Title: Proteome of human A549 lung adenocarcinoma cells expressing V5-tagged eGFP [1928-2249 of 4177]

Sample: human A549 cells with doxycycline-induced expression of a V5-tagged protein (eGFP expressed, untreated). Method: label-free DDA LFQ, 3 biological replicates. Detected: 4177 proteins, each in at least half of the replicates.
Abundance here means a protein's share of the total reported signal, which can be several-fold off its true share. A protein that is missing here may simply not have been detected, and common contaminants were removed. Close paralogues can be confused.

HARS1 (Histidine--tRNA ligase, cytoplasmic) [P12081]: 78 ppm; CKMT1A (Creatine kinase U-type, mitochondrial) [P12532]: 77 ppm; PGM3 (Phosphoacetylglucosamine mutase) [O95394]: 77 ppm; LIG1 (DNA ligase 1) [P18858]: 77 ppm; CBX1 (Chromobox protein homolog 1) [P83916]: 77 ppm; DNPEP (Aspartyl aminopeptidase) [Q9ULA0]: 77 ppm; NRCAM (Neuronal cell adhesion molecule) [Q92823]: 77 ppm; TPM2 (Tropomyosin beta chain) [P07951]: 77 ppm; ADSL (Adenylosuccinate lyase) [P30566]: 77 ppm; HNRNPLL (Heterogeneous nuclear ribonucleoprotein L-like) [Q8WVV9]: 77 ppm; CSNK2A2 (Casein kinase II subunit alpha') [P19784]: 77 ppm; NDRG3 (Protein NDRG3) [Q9UGV2]: 77 ppm; EPDR1 (Mammalian ependymin-related protein 1) [Q9UM22]: 77 ppm; FIS1 (Mitochondrial fission 1 protein) [Q9Y3D6]: 77 ppm; SEC24C (Protein transport protein Sec24C) [P53992]: 76 ppm; NDUFAF4 (NADH dehydrogenase [ubiquinone] 1 alpha subcomplex assembly factor 4) [Q9P032]: 76 ppm; NT5DC1 (5'-nucleotidase domain-containing protein 1) [Q5TFE4]: 76 ppm; MRPL40 (Large ribosomal subunit protein mL40) [Q9NQ50]: 76 ppm; PAK2 (Serine/threonine-protein kinase PAK 2) [Q13177]: 76 ppm; DYNLRB1 (Dynein light chain roadblock-type 1) [Q9NP97]: 76 ppm.
ERLIN2 (Erlin-2) [O94905]: 76 ppm; MIA2 (Melanoma inhibitory activity protein 2) [Q96PC5]: 76 ppm; BCKDHA (2-oxoisovalerate dehydrogenase subunit alpha, mitochondrial) [P12694]: 76 ppm; EMC2 (ER membrane protein complex subunit 2) [Q15006]: 76 ppm; PRKACA (cAMP-dependent protein kinase catalytic subunit alpha) [P17612]: 76 ppm; ILKAP (Integrin-linked kinase-associated serine/threonine phosphatase 2C) [Q9H0C8]: 76 ppm; MRPS31 (Small ribosomal subunit protein mS31) [Q92665]: 76 ppm; MUC5B (Mucin-5B) [Q9HC84]: 76 ppm; DHCR24 (Delta(24)-sterol reductase) [Q15392]: 76 ppm; PCID2 (PCI domain-containing protein 2) [Q5JVF3]: 75 ppm; SEPHS1 (Selenide, water dikinase 1) [P49903]: 75 ppm; ENO3 (Beta-enolase) [P13929]: 75 ppm; CLPTM1L (Lipid scramblase CLPTM1L) [Q96KA5]: 75 ppm; SEC11A (Signal peptidase complex catalytic subunit SEC11A) [P67812]: 75 ppm; FAM107B (Protein FAM107B) [Q9H098]: 75 ppm; STX8 (Syntaxin-8) [Q9UNK0]: 75 ppm; SMARCD2 (SWI/SNF-related matrix-associated actin-dependent regulator of chromatin subfamily D member 2) [Q92925]: 75 ppm; ATP5ME (ATP synthase F(0) complex subunit e, mitochondrial) [P56385]: 74 ppm; MAZ (Myc-associated zinc finger protein) [P56270]: 74 ppm; SUPT6H (Transcription elongation factor SPT6) [Q7KZ85]: 74 ppm.
CEBPB (CCAAT/enhancer-binding protein beta) [P17676]: 74 ppm; PYM1 (Partner of Y14 and mago) [Q9BRP8]: 74 ppm; RPRD1B (Regulation of nuclear pre-mRNA domain-containing protein 1B) [Q9NQG5]: 74 ppm; GATAD2B (Transcriptional repressor p66-beta) [Q8WXI9]: 74 ppm; COPS4 (COP9 signalosome complex subunit 4) [Q9BT78]: 74 ppm; GBA1 (Lysosomal acid glucosylceramidase) [P04062]: 74 ppm; CAMK2D (Calcium/calmodulin-dependent protein kinase type II subunit delta) [Q13557]: 74 ppm; SIPA1L3 (Signal-induced proliferation-associated 1-like protein 3) [O60292]: 74 ppm; VPS4B (Vacuolar protein sorting-associated protein 4B) [O75351]: 74 ppm; MARCKSL1 (MARCKS-related protein) [P49006]: 73 ppm; ATP6V1E1 (V-type proton ATPase subunit E 1) [P36543]: 73 ppm; CHCHD6 (MICOS complex subunit MIC25) [Q9BRQ6]: 73 ppm; SCARB1 (Scavenger receptor class B member 1) [Q8WTV0]: 73 ppm; CUL1 (Cullin-1) [Q13616]: 73 ppm; SEC62 (Translocation protein SEC62) [Q99442]: 73 ppm; STAM (Signal transducing adapter molecule 1) [Q92783]: 73 ppm; TRA2A (Transformer-2 protein homolog alpha) [Q13595]: 73 ppm; NME3 (Nucleoside diphosphate kinase 3) [Q13232]: 73 ppm; CYRIB (CYFIP-related Rac1 interactor B) [Q9NUQ9]: 73 ppm; ADNP (Activity-dependent neuroprotector homeobox protein) [Q9H2P0]: 73 ppm.
CPD (Carboxypeptidase D) [O75976]: 73 ppm; DCUN1D5 (DCN1-like protein 5) [Q9BTE7]: 73 ppm; PRRC2C (Protein PRRC2C) [Q9Y520]: 73 ppm; PKP3 (Plakophilin-3) [Q9Y446]: 73 ppm; PIK3C2A (Phosphatidylinositol 4-phosphate 3-kinase C2 domain-containing subunit alpha) [O00443]: 73 ppm; SLC26A2 (Sulfate transporter) [P50443]: 72 ppm; DLAT (Dihydrolipoyllysine-residue acetyltransferase component of pyruvate dehydrogenase complex, mitochondrial) [P10515]: 72 ppm; TKFC (Triokinase/FMN cyclase) [Q3LXA3]: 72 ppm; SCRN1 (Secernin-1) [Q12765]: 72 ppm; ARHGEF1 (Rho guanine nucleotide exchange factor 1) [Q92888]: 72 ppm; NDUFB9 (NADH dehydrogenase [ubiquinone] 1 beta subcomplex subunit 9) [Q9Y6M9]: 72 ppm; CCNT1 (Cyclin-T1) [O60563]: 72 ppm; FN1 (Fibronectin) [P02751]: 72 ppm, seen in 2 of 3; TRUB1 (Pseudouridylate synthase TRUB1) [Q8WWH5]: 72 ppm; APEH (Acylamino-acid-releasing enzyme) [P13798]: 72 ppm; UFD1 (Ubiquitin recognition factor in ER-associated degradation protein 1) [Q92890]: 72 ppm; GLYR1 (Cytokine-like nuclear factor N-PAC) [Q49A26]: 72 ppm; NUP153 (Nuclear pore complex protein Nup153) [P49790]: 72 ppm; UHRF1 (E3 ubiquitin-protein ligase UHRF1) [Q96T88]: 72 ppm; ELMO2 (Engulfment and cell motility protein 2) [Q96JJ3]: 72 ppm.
SLC4A2 (Anion exchange protein 2) [P04920]: 72 ppm; RELA (Transcription factor p65) [Q04206]: 72 ppm; COPS7A (COP9 signalosome complex subunit 7a) [Q9UBW8]: 72 ppm; MTHFS (5-formyltetrahydrofolate cyclo-ligase) [P49914]: 72 ppm; UROD (Uroporphyrinogen decarboxylase) [P06132]: 72 ppm; PLXNB2 (Plexin-B2) [O15031]: 72 ppm; TNS3 (Tensin-3) [Q68CZ2]: 71 ppm; TMEM164 (Transmembrane protein 164) [Q5U3C3]: 71 ppm, seen in 2 of 3; ACOT7 (Cytosolic acyl coenzyme A thioester hydrolase) [O00154]: 71 ppm; PRKAR2A (cAMP-dependent protein kinase type II-alpha regulatory subunit) [P13861]: 71 ppm; SNX1 (Sorting nexin-1) [Q13596]: 71 ppm; PAIP1 (Polyadenylate-binding protein-interacting protein 1) [Q9H074]: 71 ppm; GEMIN5 (Gem-associated protein 5) [Q8TEQ6]: 71 ppm; PDHX (Pyruvate dehydrogenase protein X component, mitochondrial) [O00330]: 71 ppm; RNF213 (E3 ubiquitin-protein ligase RNF213) [Q63HN8]: 71 ppm; MYCBP (c-Myc-binding protein) [Q99417]: 71 ppm; CIAO2B (Cytosolic iron-sulfur assembly component 2B) [Q9Y3D0]: 71 ppm; TBCD (Tubulin-specific chaperone D) [Q9BTW9]: 70 ppm; CZIB (CXXC motif containing zinc binding protein) [Q9NWV4]: 70 ppm; MRPL1 (Large ribosomal subunit protein uL1m) [Q9BYD6]: 70 ppm.
POLR1C (DNA-directed RNA polymerases I and III subunit RPAC1) [O15160]: 70 ppm; CPNE1 (Copine-1) [Q99829]: 70 ppm; CDK12 (Cyclin-dependent kinase 12) [Q9NYV4]: 70 ppm; PIN1 (Peptidyl-prolyl cis-trans isomerase NIMA-interacting 1) [Q13526]: 70 ppm; SNAPIN (SNARE-associated protein Snapin) [O95295]: 70 ppm; ALKBH5 (RNA demethylase ALKBH5) [Q6P6C2]: 70 ppm; CRYAB (Alpha-crystallin B chain) [P02511]: 70 ppm; ANAPC1 (Anaphase-promoting complex subunit 1) [Q9H1A4]: 70 ppm; USP3 (Ubiquitin carboxyl-terminal hydrolase 3) [Q9Y6I4]: 70 ppm; TBCE (Tubulin-specific chaperone E) [Q15813]: 70 ppm; NELFA (Negative elongation factor A) [Q9H3P2]: 70 ppm; COPS8 (COP9 signalosome complex subunit 8) [Q99627]: 70 ppm; ARPC5L (Actin-related protein 2/3 complex subunit 5-like protein) [Q9BPX5]: 70 ppm; HIGD2A (HIG1 domain family member 2A, mitochondrial) [Q9BW72]: 70 ppm, seen in 2 of 3; GALNT7 (N-acetylgalactosaminyltransferase 7) [Q86SF2]: 70 ppm; STRN3 (Striatin-3) [Q13033]: 70 ppm; PAWR (PRKC apoptosis WT1 regulator protein) [Q96IZ0]: 69 ppm; NUP58 (Nucleoporin p58/p45) [Q9BVL2]: 69 ppm; CCDC6 (Coiled-coil domain-containing protein 6) [Q16204]: 69 ppm; MRPS27 (Small ribosomal subunit protein mS27) [Q92552]: 69 ppm.
SDF2L1 (Stromal cell-derived factor 2-like protein 1) [Q9HCN8]: 69 ppm; COA7 (Cytochrome c oxidase assembly factor 7) [Q96BR5]: 69 ppm; NR3C1 (Glucocorticoid receptor) [P04150]: 69 ppm; DHX36 (ATP-dependent DNA/RNA helicase DHX36) [Q9H2U1]: 69 ppm; ACBD3 (Golgi resident protein GCP60) [Q9H3P7]: 69 ppm; RIF1 (Telomere-associated protein RIF1) [Q5UIP0]: 69 ppm; PYGL (Glycogen phosphorylase, liver form) [P06737]: 69 ppm; LEO1 (RNA polymerase-associated protein LEO1) [Q8WVC0]: 69 ppm; DIAPH1 (Protein diaphanous homolog 1) [O60610]: 69 ppm; ATP5MC1/ATP5MC2/ATP5MC3 (ATP synthase F(0) complex subunit C1, mitochondrial) [P05496]: 69 ppm, seen in 2 of 3; TUBA4A (Tubulin alpha-4A chain) [P68366]: 69 ppm; ATAD2 (ATPase family AAA domain-containing protein 2) [Q6PL18]: 69 ppm; UBA5 (Ubiquitin-like modifier-activating enzyme 5) [Q9GZZ9]: 68 ppm; RHOF (Rho-related GTP-binding protein RhoF) [Q9HBH0]: 68 ppm; MRPL18 (Large ribosomal subunit protein uL18m) [Q9H0U6]: 68 ppm; SUPV3L1 (ATP-dependent RNA helicase SUPV3L1, mitochondrial) [Q8IYB8]: 68 ppm; FLII (Protein flightless-1 homolog) [Q13045]: 68 ppm; EXOSC3 (Exosome complex component RRP40) [Q9NQT5]: 68 ppm; UTP3 (Something about silencing protein 10) [Q9NQZ2]: 68 ppm; SLK (STE20-like serine/threonine-protein kinase) [Q9H2G2]: 68 ppm.
HPCAL1/HPCA (Hippocalcin-like protein 1) [P37235]: 68 ppm; FKBP8 (Peptidyl-prolyl cis-trans isomerase FKBP8) [Q14318]: 68 ppm; MRPL48 (Large ribosomal subunit protein mL48) [Q96GC5]: 68 ppm; ECPAS (Proteasome adapter and scaffold protein ECM29) [Q5VYK3]: 68 ppm; RTF2 (Replication termination factor 2) [Q9BY42]: 68 ppm; EXOSC6 (Exosome complex component MTR3) [Q5RKV6]: 68 ppm; MRPL17 (Large ribosomal subunit protein bL17m) [Q9NRX2]: 68 ppm; MBOAT7 (Membrane-bound acylglycerophosphatidylinositol O-acyltransferase MBOAT7) [Q96N66]: 68 ppm; COASY (Bifunctional coenzyme A synthase) [Q13057]: 68 ppm; NUP160 (Nuclear pore complex protein Nup160) [Q12769]: 68 ppm; CNBP (CCHC-type zinc finger nucleic acid binding protein) [P62633]: 68 ppm; RNF20 (E3 ubiquitin-protein ligase BRE1A) [Q5VTR2]: 68 ppm; CUL4B (Cullin-4B) [Q13620]: 68 ppm; MRPS33 (Small ribosomal subunit protein mS33) [Q9Y291]: 67 ppm; NQO2 (Ribosyldihydronicotinamide dehydrogenase [quinone]) [P16083]: 67 ppm; COA6 (Cytochrome c oxidase assembly factor 6 homolog) [Q5JTJ3]: 67 ppm, seen in 2 of 3; FMR1 (Fragile X messenger ribonucleoprotein 1) [Q06787]: 67 ppm; LEMD2 (LEM domain-containing protein 2) [Q8NC56]: 67 ppm; PIN4 (Peptidyl-prolyl cis-trans isomerase NIMA-interacting 4) [Q9Y237]: 67 ppm; MORF4L1 (Mortality factor 4-like protein 1) [Q9UBU8]: 67 ppm.
THOC3 (THO complex subunit 3) [Q96J01]: 67 ppm; UCHL5 (Ubiquitin carboxyl-terminal hydrolase isozyme L5) [Q9Y5K5]: 67 ppm; NUDT19 (Acyl-coenzyme A diphosphatase NUDT19) [A8MXV4]: 67 ppm; THOC6 (THO complex subunit 6) [Q86W42]: 67 ppm; DHX16 (Pre-mRNA-splicing factor ATP-dependent RNA helicase DHX16) [O60231]: 67 ppm; TRIP12 (E3 ubiquitin-protein ligase TRIP12) [Q14669]: 67 ppm; POLR1G (DNA-directed RNA polymerase I subunit RPA34) [O15446]: 67 ppm; PPID (Peptidyl-prolyl cis-trans isomerase D) [Q08752]: 67 ppm; LAGE3 (EKC/KEOPS complex subunit LAGE3) [Q14657]: 67 ppm; ARFIP1 (Arfaptin-1) [P53367]: 67 ppm; EBNA1BP2 (Probable rRNA-processing protein EBP2) [Q99848]: 67 ppm; EPN1 (Epsin-1) [Q9Y6I3]: 67 ppm; ATP13A1 (Endoplasmic reticulum transmembrane helix translocase) [Q9HD20]: 67 ppm; GTF2E1 (General transcription factor IIE subunit 1) [P29083]: 67 ppm; RFC4 (Replication factor C subunit 4) [P35249]: 67 ppm; XPNPEP1 (Xaa-Pro aminopeptidase 1) [Q9NQW7]: 67 ppm; HAX1 (HCLS1-associated protein X-1) [O00165]: 66 ppm; PITPNA (Phosphatidylinositol transfer protein alpha isoform) [Q00169]: 66 ppm; HDHD3 (Haloacid dehalogenase-like hydrolase domain-containing protein 3) [Q9BSH5]: 66 ppm; ROCK2 (Rho-associated protein kinase 2) [O75116]: 66 ppm.
GHITM (Growth hormone-inducible transmembrane protein) [Q9H3K2]: 66 ppm; PREP (Prolyl endopeptidase) [P48147]: 66 ppm; RAB27B (Ras-related protein Rab-27B) [O00194]: 66 ppm; SPATS2L (SPATS2-like protein) [Q9NUQ6]: 66 ppm; ABHD14B (Putative protein-lysine deacylase ABHD14B) [Q96IU4]: 66 ppm; MRPL55 (Large ribosomal subunit protein mL55) [Q7Z7F7]: 66 ppm; PMVK (Phosphomevalonate kinase) [Q15126]: 66 ppm; CCDC12 (Coiled-coil domain-containing protein 12) [Q8WUD4]: 66 ppm; MRE11 (Double-strand break repair protein MRE11) [P49959]: 66 ppm; ACSS1 (Acetyl-coenzyme A synthetase 2-like, mitochondrial) [Q9NUB1]: 66 ppm; DCBLD2 (Discoidin, CUB and LCCL domain-containing protein 2) [Q96PD2]: 66 ppm; PURA (Transcriptional activator protein Pur-alpha) [Q00577]: 66 ppm; TK1 (Thymidine kinase, cytosolic) [P04183]: 66 ppm; TTC1 (Tetratricopeptide repeat protein 1) [Q99614]: 66 ppm; DDX52 (Probable ATP-dependent RNA helicase DDX52) [Q9Y2R4]: 66 ppm; RFC3 (Replication factor C subunit 3) [P40938]: 66 ppm; GTF3C5 (General transcription factor 3C polypeptide 5) [Q9Y5Q8]: 66 ppm; EXOSC7 (Exosome complex component RRP42) [Q15024]: 66 ppm; RAB13 (Ras-related protein Rab-13) [P51153]: 65 ppm; CYFIP1 (Cytoplasmic FMR1-interacting protein 1) [Q7L576]: 65 ppm.
ERMP1 (Endoplasmic reticulum metallopeptidase 1) [Q7Z2K6]: 65 ppm; NEK9 (Serine/threonine-protein kinase Nek9) [Q8TD19]: 65 ppm; POLR2I (DNA-directed RNA polymerase II subunit RPB9) [P36954]: 65 ppm; RECQL (ATP-dependent DNA helicase Q1) [P46063]: 65 ppm; MRPL42 (Large ribosomal subunit protein mL42) [Q9Y6G3]: 65 ppm; BCAP29 (B-cell receptor-associated protein 29) [Q9UHQ4]: 65 ppm; THOC5 (THO complex subunit 5) [Q13769]: 65 ppm; RRP9 (U3 small nucleolar RNA-interacting protein 2) [O43818]: 65 ppm; HDAC2 (Histone deacetylase 2) [Q92769]: 65 ppm; ZNF579 (Zinc finger protein 579) [Q8NAF0]: 65 ppm; YBEY (Endoribonuclease YbeY) [P58557]: 65 ppm; MMUT (Methylmalonyl-CoA mutase, mitochondrial) [P22033]: 65 ppm; MRPL49 (Large ribosomal subunit protein mL49) [Q13405]: 65 ppm; THEM6 (Protein THEM6) [Q8WUY1]: 65 ppm; GBF1 (Golgi-specific brefeldin A-resistance guanine nucleotide exchange factor 1) [Q92538]: 65 ppm; DDB2 (DNA damage-binding protein 2) [Q92466]: 65 ppm; GPAA1 (GPI-anchor transamidase component GPAA1) [O43292]: 65 ppm; SNRPE (Small nuclear ribonucleoprotein E) [P62304]: 65 ppm, seen in 2 of 3; IGF2R (Cation-independent mannose-6-phosphate receptor) [P11717]: 65 ppm; TESC (Calcineurin B homologous protein 3) [Q96BS2]: 65 ppm.
APP (Amyloid-beta precursor protein) [P05067]: 65 ppm; IDI1 (Isopentenyl-diphosphate Delta-isomerase 1) [Q13907]: 65 ppm; LPCAT1 (Lysophosphatidylcholine acyltransferase 1) [Q8NF37]: 64 ppm; AK1 (Adenylate kinase isoenzyme 1) [P00568]: 64 ppm; SSR3 (Translocon-associated protein subunit gamma) [Q9UNL2]: 64 ppm; DHX30 (ATP-dependent RNA helicase DHX30) [Q7L2E3]: 64 ppm; AIFM2 (Ferroptosis suppressor protein 1) [Q9BRQ8]: 64 ppm; PTDSS2 (Phosphatidylserine synthase 2) [Q9BVG9]: 64 ppm; POLA2 (DNA polymerase alpha subunit B) [Q14181]: 64 ppm; PTPN11 (Tyrosine-protein phosphatase non-receptor type 11) [Q06124]: 64 ppm; CPSF3 (Cleavage and polyadenylation specificity factor subunit 3) [Q9UKF6]: 64 ppm; ENSA (Alpha-endosulfine) [O43768]: 64 ppm; KPNA3 (Importin subunit alpha-4) [O00505]: 64 ppm; SULT1A4/SULT1A3 (Sulfotransferase 1A4) [P0DMN0]: 64 ppm; NOL9 (Polynucleotide 5'-hydroxyl-kinase NOL9) [Q5SY16]: 64 ppm; WDR33 (pre-mRNA 3' end processing protein WDR33) [Q9C0J8]: 64 ppm; ZC3H4 (Zinc finger CCCH domain-containing protein 4) [Q9UPT8]: 64 ppm; BET1 (BET1 homolog) [O15155]: 64 ppm; MRPL45 (Large ribosomal subunit protein mL45) [Q9BRJ2]: 64 ppm; TRMT61A (tRNA (adenine(58)-N(1))-methyltransferase catalytic subunit TRMT61A) [Q96FX7]: 64 ppm.
HELLS (Lymphoid-specific helicase) [Q9NRZ9]: 64 ppm; FLVCR1 (Choline/ethanolamine transporter FLVCR1) [Q9Y5Y0]: 64 ppm; ALDH3B1 (Aldehyde dehydrogenase family 3 member B1) [P43353]: 64 ppm; THOC7 (THO complex subunit 7) [Q6I9Y2]: 64 ppm; TPP2 (Tripeptidyl-peptidase 2) [P29144]: 63 ppm; ZNRD2 (Protein ZNRD2) [O60232]: 63 ppm; SGTA (Small glutamine-rich tetratricopeptide repeat-containing protein alpha) [O43765]: 63 ppm; MYO1E (Unconventional myosin-Ie) [Q12965]: 63 ppm; C19orf53 (Leydig cell tumor 10 kDa protein homolog) [Q9UNZ5]: 63 ppm; PAPSS1 (Bifunctional 3'-phosphoadenosine 5'-phosphosulfate synthase 1) [O43252]: 63 ppm; YIF1A (Protein YIF1A) [O95070]: 63 ppm, seen in 2 of 3; AARSD1 (Alanyl-tRNA editing protein Aarsd1) [Q9BTE6]: 63 ppm; PLPP1 (Phospholipid phosphatase 1) [O14494]: 63 ppm; CYP2S1 (Cytochrome P450 2S1) [Q96SQ9]: 63 ppm; PTK2 (Focal adhesion kinase 1) [Q05397]: 63 ppm; RBM15 (RNA-binding protein 15) [Q96T37]: 63 ppm; THOP1 (Thimet oligopeptidase) [P52888]: 63 ppm; PPIL4 (Peptidyl-prolyl cis-trans isomerase-like 4) [Q8WUA2]: 63 ppm; KLC1 (Kinesin light chain 1) [Q07866]: 63 ppm; ATP6V0A1 (V-type proton ATPase 116 kDa subunit a 1) [Q93050]: 63 ppm.
FOXK1 (Forkhead box protein K1) [P85037]: 63 ppm; NDUFA3 (NADH dehydrogenase [ubiquinone] 1 alpha subcomplex subunit 3) [O95167]: 63 ppm; RBM47 (RNA-binding protein 47) [A0AV96]: 63 ppm; PRKCI (Protein kinase C iota type) [P41743]: 63 ppm; SULT2B1 (Sulfotransferase 2B1) [O00204]: 63 ppm; TPX2 (Targeting protein for Xklp2) [Q9ULW0]: 63 ppm; MT-ND5 (NADH-ubiquinone oxidoreductase chain 5) [P03915]: 63 ppm; MRPL9 (Large ribosomal subunit protein bL9m) [Q9BYD2]: 62 ppm, seen in 2 of 3; DDX19A/DDX19B (ATP-dependent RNA helicase DDX19A) [Q9NUU7]: 62 ppm; CLN6 (Ceroid-lipofuscinosis neuronal protein 6) [Q9NWW5]: 62 ppm; YTHDF2 (YTH domain-containing family protein 2) [Q9Y5A9]: 62 ppm; CLPB (Mitochondrial disaggregase) [Q9H078]: 62 ppm; SRPK1 (SRSF protein kinase 1) [Q96SB4]: 62 ppm; PMM2 (Phosphomannomutase 2) [O15305]: 62 ppm; UNC45A (Protein unc-45 homolog A) [Q9H3U1]: 62 ppm; CENPV (Centromere protein V) [Q7Z7K6]: 62 ppm; TMEM30A (Cell cycle control protein 50A) [Q9NV96]: 62 ppm; ANKLE2 (Ankyrin repeat and LEM domain-containing protein 2) [Q86XL3]: 62 ppm; DCXR (L-xylulose reductase) [Q7Z4W1]: 62 ppm; NPEPL1 (Probable aminopeptidase NPEPL1) [Q8NDH3]: 62 ppm.
KIF4A/KIF4B (Chromosome-associated kinesin KIF4A) [O95239]: 62 ppm; MEMO1 (Protein MEMO1) [Q9Y316]: 62 ppm; TXNDC9 (Thioredoxin domain-containing protein 9) [O14530]: 62 ppm; TEX10 (Testis-expressed protein 10) [Q9NXF1]: 62 ppm; SMARCE1 (SWI/SNF-related matrix-associated actin-dependent regulator of chromatin subfamily E member 1) [Q969G3]: 62 ppm; UCHL3 (Ubiquitin carboxyl-terminal hydrolase isozyme L3) [P15374]: 62 ppm; NOP14 (Nucleolar protein 14) [P78316]: 61 ppm; CTBP1 (C-terminal-binding protein 1) [Q13363]: 61 ppm; YTHDC1 (YTH domain-containing protein 1) [Q96MU7]: 61 ppm; UBE2D2/UBE2D3 (Ubiquitin-conjugating enzyme E2 D2) [P62837]: 61 ppm, seen in 2 of 3; C11orf54 (Ester hydrolase C11orf54) [Q9H0W9]: 61 ppm; MRPS17 (Small ribosomal subunit protein uS17m) [Q9Y2R5]: 61 ppm; PPHLN1 (Periphilin-1) [Q8NEY8]: 61 ppm; DNAJC11 (DnaJ homolog subfamily C member 11) [Q9NVH1]: 61 ppm; DCUN1D1 (DCN1-like protein 1) [Q96GG9]: 61 ppm; DAG1 (Dystroglycan 1) [Q14118]: 61 ppm; NHP2 (H/ACA ribonucleoprotein complex subunit 2) [Q9NX24]: 61 ppm; CXADR (Coxsackievirus and adenovirus receptor) [P78310]: 61 ppm; TRIP6 (Thyroid receptor-interacting protein 6) [Q15654]: 61 ppm; HEBP1 (Heme-binding protein 1) [Q9NRV9]: 61 ppm.
MGLL (Monoglyceride lipase) [Q99685]: 61 ppm; SH3GLB2 (Endophilin-B2) [Q9NR46]: 61 ppm; MPDU1 (Mannose-P-dolichol utilization defect 1 protein) [O75352]: 61 ppm; STAU1 (Double-stranded RNA-binding protein Staufen homolog 1) [O95793]: 61 ppm; NUCKS1 (Nuclear ubiquitous casein and cyclin-dependent kinase substrate 1) [Q9H1E3]: 60 ppm; MLPH (Melanophilin) [Q9BV36]: 60 ppm; SAAL1 (Protein SAAL1) [Q96ER3]: 60 ppm; MAP2K3 (Dual specificity mitogen-activated protein kinase kinase 3) [P46734]: 60 ppm; REEP4 (Receptor expression-enhancing protein 4) [Q9H6H4]: 60 ppm; FAM83H (Protein FAM83H) [Q6ZRV2]: 60 ppm; GPKOW (G-patch domain and KOW motifs-containing protein) [Q92917]: 60 ppm; SYNM (Synemin) [O15061]: 60 ppm; DHCR7 (7-dehydrocholesterol reductase) [Q9UBM7]: 60 ppm; AAAS (Aladin) [Q9NRG9]: 60 ppm; OSBP (Oxysterol-binding protein 1) [P22059]: 60 ppm; RELL1 (RELT-like protein 1) [Q8IUW5]: 60 ppm; HDDC2 (5'-deoxynucleotidase HDDC2) [Q7Z4H3]: 60 ppm; MAGT1 (Dolichyl-diphosphooligosaccharide--protein glycosyltransferase subunit MAGT1) [Q9H0U3]: 60 ppm; TAP2 (Antigen peptide transporter 2) [Q03519]: 60 ppm; SLC67A1 (Solute carrier family 67 member A1) [Q96BI1]: 60 ppm.
GTF2F2 (General transcription factor IIF subunit 2) [P13984]: 60 ppm; QDPR (Dihydropteridine reductase) [P09417]: 60 ppm.